PA14_11910 (MaoC-like domain-containing protein), Pseudomonas aeruginosa [A0A0H2ZFW1]

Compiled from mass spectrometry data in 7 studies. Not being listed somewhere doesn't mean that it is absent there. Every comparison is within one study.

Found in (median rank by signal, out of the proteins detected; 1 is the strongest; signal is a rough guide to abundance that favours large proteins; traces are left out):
- pellicle biofilm | #71 of 1800 (1 study)
- cultured cells | #810 of 2500 (6 studies, 380 to 1200)

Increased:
- 24 h carbon starvation (after nitrogen starvation) vs 48 h nitrogen starvation, in Pseudomonas aeruginosa UCBPP-PA14 cells in MOPS minimal medium: 1.6x (n=4)

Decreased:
- 3 h vs 1 h of growth, in Pseudomonas aeruginosa PA14 liquid cultures: 3x (n=4)